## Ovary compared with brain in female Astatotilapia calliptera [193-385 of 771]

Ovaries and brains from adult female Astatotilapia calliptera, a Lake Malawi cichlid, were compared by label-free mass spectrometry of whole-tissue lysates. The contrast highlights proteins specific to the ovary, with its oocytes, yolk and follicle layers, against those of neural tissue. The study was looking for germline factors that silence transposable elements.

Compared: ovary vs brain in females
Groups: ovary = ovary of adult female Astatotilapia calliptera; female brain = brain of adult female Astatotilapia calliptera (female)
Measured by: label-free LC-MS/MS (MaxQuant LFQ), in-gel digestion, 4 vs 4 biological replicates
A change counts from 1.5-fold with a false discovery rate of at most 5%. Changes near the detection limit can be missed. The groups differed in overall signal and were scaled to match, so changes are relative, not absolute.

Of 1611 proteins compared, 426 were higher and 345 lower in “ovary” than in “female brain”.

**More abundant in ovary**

| gene or accession | description | fold change | replicates agreeing |
| --- | --- | --- | --- |
| ENSACLP00000035368.1 | von Willebrand factor A domain-containing prote | 13x | 4/4 |
| pls3 | plastin-3-like | 13x | 4/4 |
| elavl2 | ELAV like RNA binding protein | 13x | 4/4 |
| arpc1b | actin-related protein 2/3 com | 13x | 4/4 |
| rrbp1a | ribosome binding protein 1 | 13x | 2/2 |
| anxa2b | annexin A2 | 12x | 4/4 |
| ctsc | cathepsin C | 12x | 4/4 |
| si:ch211-215k15.4 | fucolectin-4-like | 12x | 4/4 |
| ugdh | UDP-glucose 6-dehydrogenase | 12x | 4/4 |
| znrd2 | zinc ribbon domain containing | 12x | 4/4 |
| ENSACLP00000017225.1 | ferritin, middle subunit-like | 12x | 4/4 |
| dsc2l | desmocollin 1 | 12x | 4/4 |
| ENSACLP00000000623.1 |  | 11x | 4/4 |
| ENSACLP00000027722.1 | complement factor I | 11x | 4/4 |
| ENSACLP00000005330.1 | coagulation factor XI-like | 11x | 4/4 |
| ENSACLP00000018729.1 | alpha-2-macroglobulin-like | 10x | 4/4 |
| ada | adenosine deaminase | 10x | 3/3 |
| anxa4 | annexin A4 | 9.8x | 4/4 |
| pdia4 | protein disulfide isomerase fam | 9.7x | 4/4 |
| ENSACLP00000003518.1 |  | 9.5x | 4/4 |
| carnmt1 | carnosine N-methyltransfera | 9.5x | 4/4 |
| itgb2 | integrin beta-2-like | 9.5x | 2/2 |
| rpl10 | 60S ribosomal protein L10 | 9.4x | 4/4 |
| ddx6 | DEAD-box helicase 6 | 9.3x | 4/4 |
| cast | calpastatin | 9.2x | 4/4 |
| aldh3b1 | aldehyde dehydrogenase family | 9.2x | 4/4 |
| rpl6 | ribosomal protein L6 | 9x | 4/4 |
| ENSACLP00000011000.1 |  | 8.9x | 4/4 |
| ENSACLP00000018016.1 | complement factor D-like | 8.9x | 4/4 |
| ENSACLP00000030104.1 |  | 8.8x | 4/4 |
| ENSACLP00000009141.1 |  | 8.6x | 2/2 |
| rpl7 | ribosomal protein L7 | 8.5x | 4/4 |
| si:ch211-175m2.5 | uncharacterized LOC | 8.5x | 4/4 |
| apip | APAF1 interacting protein | 8.3x | 4/4 |
| rpl15 | ribosomal protein L15 | 8.3x | 4/4 |
| ENSACLP00000032864.1 | complement C3-like | 8.2x | 4/4 |
| ENSACLP00000009950.1 | chromosome 15 C6orf58 homolog | 8.1x | 4/4 |
| calub | calumenin-B | 8x | 4/4 |
| atl3 | atlastin-3-like | 8x | 3/3 |
| gnpda1 | glucosamine-6-phosphate isome | 8x | 2/2 |
| s100a10a | protein S100-A10-like | 7.8x | 3/3 |
| lgals9l3 | galectin-9-like | 7.7x | 4/4 |
| ENSACLP00000033058.1 |  | 7.7x | 4/4 |
| ENSACLP00000037520.1 |  | 7.7x | 4/4 |
| MFAP4 | microfibril-associated glycoprot | 7.5x | 4/4 |
| ENSACLP00000027380.1 | lipocalin-like | 7.5x | 4/4 |
| ENSACLP00000011856.1 | ras-related C3 botulinum toxin substrate 2 | 7.4x | 2/2 |
| C8A | complement C8 alpha chain | 7.3x | 2/2 |
| ENSACLP00000037414.1 | complement factor H-like | 7.2x | 4/4 |
| zgc:56095 | ferritin, middle subunit-li | 7.2x | 4/4 |
| sord | sorbitol dehydrogenase | 7.1x | 4/4 |
| rpl18 | ribosomal protein L18 | 7.1x | 4/4 |
| eno3 | beta-enolase | 7.1x | 4/4 |
| manf | mesencephalic astrocyte derived ne | 7x | 4/4 |
| rpl27 | ribosomal protein L27 | 6.7x | 4/4 |
| ENSACLP00000006869.1 |  | 6.7x | 2/2 |
| rpl3 | 60S ribosomal protein L3 | 6.7x | 4/4 |
| txndc5 | thioredoxin domain containing | 6.6x | 4/4 |
| SERPINA4 | serpin family A member 4 | 6.6x | 4/4 |
| lipf | lysosomal acid lipase/cholesteryl e | 6.5x | 3/3 |
| ENSACLP00000029381.1 |  | 6.4x | 4/4 |
| capn2b | calpain-2 catalytic subunit-like | 6.4x | 4/4 |
| ENSACLP00000030460.1 | complement factor B-like | 6.4x | 4/4 |
| rpl8 | ribosomal protein L8 | 6.3x | 4/4 |
| ENSACLP00000009832.1 | sex hormone binding globulin | 6.3x | 4/4 |
| tpp1 | tripeptidyl peptidase 1 | 6.3x | 3/3 |
| lsm3 | LSM3 homolog, U6 small nuclear | 6.3x | 2/2 |
| bpifcl | lipopolysaccharide-binding p | 6.2x | 2/2 |
| zgc:77486 | perilipin-3-like | 6.2x | 4/4 |
| prdx4 | peroxiredoxin-4-like | 6.1x | 4/4 |
| fn1b | fibronectin-like | 6.1x | 4/4 |
| tpm4a | tropomyosin 4 | 6.1x | 2/2 |
| nceh1a | neutral cholesterol ester hy | 6.1x | 2/2 |
| serpinf2b | serpin family F member 2 | 6x | 4/4 |
| f7i | coagulation factor VIIi | 6x | 3/3 |
| ENSACLP00000039038.1 |  | 5.9x | 4/4 |
| c7a | complement component C7-like | 5.9x | 3/3 |
| ENSACLP00000003783.1 |  | 5.9x | 3/3 |
| pglyrp2 | N-acetylmuramoyl-L-alanine am | 5.8x | 3/3 |
| rps26 | ribosomal protein S26 | 5.8x | 2/2 |
| si:ch211-122f10.4 | lysosomal protecti | 5.8x | 3/3 |
| gpx1b | glutathione peroxidase 1b | 5.8x | 4/4 |
| ero1a | endoplasmic reticulum oxidoreduct | 5.7x | 4/4 |
| pts | 6-pyruvoyltetrahydropterin syntha | 5.7x | 4/4 |
| ENSACLP00000032373.1 |  | 5.7x | 4/4 |
| urod | uroporphyrinogen decarboxylase | 5.6x | 4/4 |
| ENSACLP00000000123.1 | complement C1q-like protein 3 | 5.6x | 4/4 |
| ENSACLP00000000805.1 | L-rhamnose-binding lectin SML-like | 5.6x | 4/4 |
| rpl35a | ribosomal protein L35a | 5.5x | 3/3 |
| acox3 | acyl-CoA oxidase 3, pristanoyl | 5.5x | 4/4 |
| ENSACLP00000022077.1 | complement factor properdin | 5.5x | 4/4 |
| ctsba | cathepsin B-like | 5.5x | 4/4 |
| ENSACLP00000041063.1 | apolipoprotein A-I-like | 5.4x | 3/3 |
| ENSACLP00000019604.1 | acetyl-coenzyme A synthetase 2-like, mitochondrial | 5.3x | 2/2 |
| rpl13a | ribosomal protein L13a | 5.3x | 4/4 |
| asah1b | N-acylsphingosine amidohydrol | 5.3x | 4/4 |

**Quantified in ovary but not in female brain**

| gene name | protein name | replicates detected |
| --- | --- | --- |
| f2 | prothrombin-like | 4/4 |

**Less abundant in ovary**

| gene | protein | fold change | replicates agreeing |
| --- | --- | --- | --- |
| ca2 | carbonic anhydrase II | 15x | 4/4 |
| atp6v1c1a | V-type proton ATPase subun | 14x | 2/2 |
| akap12b | A kinase (PRKA) anchor prote | 14x | 2/2 |
| atp6v1e1b | ATPase H+ transporting V1 | 14x | 2/2 |
| zgc:158423 | solute carrier family 3 me | 14x | 2/2 |
| atp6v1f | ATPase H+ transporting V1 s | 13x | 2/2 |
| atp6v1d | ATPase H+ transporting V1 su | 13x | 2/2 |
| ap2b1 | AP-1 complex subunit beta-1 | 13x | 3/3 |
| psat1 | phosphoserine aminotransferase | 12x | 2/2 |
| dpysl3 | dihydropyrimidinase-related | 12x | 4/4 |
| gna11a | guanine nucleotide-binding pro | 12x | 2/2 |
| ndufb10 | NADH:ubiquinone oxidoreductas | 12x | 2/2 |
| sucla2 | succinate-CoA ligase ADP-formi | 12x | 2/2 |
| CKMT1A | creatine kinase U-type, mitoch | 12x | 4/4 |
| hsdl1 | hydroxysteroid dehydrogenase | 12x | 2/2 |
| pcxb | pyruvate carboxylase | 12x | 4/4 |
| OGDH | 2-oxoglutarate dehydrogenase, m | 11x | 4/4 |
| lancl1 | LanC like 1 | 11x | 2/2 |
| hebp2 | heme-binding protein 2-like | 11x | 3/3 |
| pygmb | glycogen phosphorylase, muscle for | 11x | 4/4 |
| ALDH6A1 | methylmalonate-semialdehyde de | 11x | 2/2 |
| tomm70a | translocase of outer mitocho | 11x | 2/2 |
| slmapb | sarcolemmal membrane-associate | 11x | 2/2 |
| ATP6V1A | ATPase H+ transporting V1 sub | 11x | 4/4 |
| ndufs4 | NADH:ubiquinone oxidoreducta | 11x | 2/2 |
| cox5b2 | cytochrome c oxidase subunit 5B | 11x | 2/2 |
| flot2b | flotillin-2 | 11x | 2/2 |
| chl1b | cell adhesion molecule L1 like | 11x | 2/2 |
| SYT2 | synaptotagmin-2-like | 11x | 2/2 |
| ENSACLP00000010279.1 | alpha-synuclein-like | 10x | 2/2 |
| basp1 | brain abundant membrane attache | 9.9x | 2/2 |
| uqcrc2b | cytochrome b-c1 complex subu | 9.9x | 2/2 |
| ppm1aa | protein phosphatase, Mg2+/Mn | 9.6x | 2/2 |
| huwe1 | HECT, UBA and WWE domain conta | 9.5x | 4/4 |
| atp6v1g1 | V-type proton ATPase subunit | 9.5x | 2/2 |
| map1b | microtubule associated protein | 9.5x | 2/2 |
| vdac1 | voltage dependent anion chann | 9.4x | 4/4 |
| pea15 | proliferation and apoptosis ad | 9.4x | 2/2 |
| VDAC2 | voltage-dependent anion-select | 9.3x | 3/3 |
| ap2m1a | adaptor related protein comp | 9.3x | 4/4 |
| calm1b | calmodulin | 9.1x | 3/3 |
| rtn3 | reticulon-3-B-like | 9.1x | 3/3 |
| capn1a | calpain-1 catalytic subunit-lik | 8.9x | 2/2 |
| mccc1 | methylcrotonoyl-CoA carboxyla | 8.9x | 3/3 |
| ENSACLP00000022982.1 | 14-3-3 protein epsilon-like | 8.8x | 4/4 |
| marcksl1b | MARCKS-related protein-li | 8.7x | 3/3 |
| crabp1a | cellular retinoic acid-bindin | 8.7x | 3/3 |
| slc25a5 | ADP/ATP translocase 2 | 8.6x | 3/3 |
| dpysl2b | dihydropyrimidinase-related | 8.6x | 3/3 |
| ENSACLP00000007338.1 | aldehyde dehydrogenase 2 family member | 8.6x | 4/4 |
| ndufv1 | NADH dehydrogenase | 8.6x | 3/3 |
| ENSACLP00000040499.1 | cytochrome c | 8.5x | 4/4 |
| ralaa | ras-related protein Ral-A | 8.4x | 2/2 |
| fabp3 | fatty acid-binding protein, he | 8.4x | 4/4 |
| tufm | Tu translation elongation factor | 8.3x | 3/3 |
| proza | venom prothrombin activator po | 8.2x | 2/2 |
| pafah1b2 | platelet-activating factor | 8x | 3/3 |
| gdap1l1 | ganglioside induced differenti | 8x | 2/2 |
| cox6c | cytochrome c oxidase subunit 6C- | 8x | 2/2 |
| stmn1a | stathmin-like | 7.9x | 3/3 |
| clgn | calnexin-like | 7.9x | 2/2 |
| bcat2 | branched-chain-amino-acid aminot | 7.7x | 4/4 |
| lgalslb | lectin, galactoside-binding | 7.7x | 2/2 |
| eprs1 | glutamyl-prolyl-tRNA synthetase | 7.6x | 4/4 |
| plxna4 | plexin A4 | 7.5x | 2/2 |
| igsf3 | immunoglobulin superfamily me | 7.5x | 2/2 |
| ENSACLP00000018351.1 | betaine-homocysteine methyltransferase | 7.4x | 4/4 |
| aldh5a1 | aldehyde dehydrogenase 5 fam | 7.4x | 4/4 |
| add3a | gamma-adducin-like | 7.3x | 2/2 |
| dbn1 | drebrin 1 | 7.3x | 2/2 |
| map2k1 | mitogen-activated protein kin | 7.3x | 2/2 |
| ENSACLP00000003058.1 |  | 7.2x | 2/2 |
| pdha1a | pyruvate dehydrogenase E1 co | 7.2x | 3/3 |
| atp6v0d1 | ATPase H+ transporting V0 subu | 7.2x | 3/3 |
| NDUFS1 | NADH-ubiquinone oxidoreducta | 7.2x | 3/3 |
| aco2 | aconitase 2 | 7.1x | 4/4 |
| ap2a1 | adaptor related protein complex | 7x | 3/3 |
| hspa4l | heat shock protein family A ( | 7x | 2/2 |
| ethe1 | persulfide dioxygenase ETHE1, | 6.9x | 2/2 |
| sdha | succinate dehydrogenase comple | 6.7x | 4/4 |
| uqcrc1 | cytochrome b-c1 complex subuni | 6.6x | 3/3 |
| pcmt | protein-L-isoaspartate (D-aspa | 6.6x | 2/2 |
| viml | vimentin | 6.5x | 3/3 |
| dync1h1 | dynein cytoplasmic 1 heavy | 6.4x | 4/4 |
| serbp1b | plasminogen activator inhibi | 6.3x | 2/2 |
| samm50l | SAMM50 sorting and assembly m | 6.3x | 2/2 |
| crk | adapter molecule crk-like | 6.2x | 2/2 |
| clta | clathrin light chain A | 6.2x | 2/2 |
| gnb4b | G protein subunit beta 4 | 6.1x | 2/2 |
| zgc:175088 | F-box only protein 2-like | 6.1x | 4/4 |
| gsta.2 | glutathione S-transferase A2- | 6.1x | 4/4 |
| palm1b | paralemmin-1-like | 6x | 2/2 |
| hnrnpub | heterogeneous nuclear ribon | 6x | 2/2 |
| zgc:110843 |  | 5.9x | 3/3 |
| ndufb9 | NADH:ubiquinone oxidoreductase | 5.9x | 2/2 |
| cdk5 | cyclin dependent kinase 5 | 5.8x | 2/2 |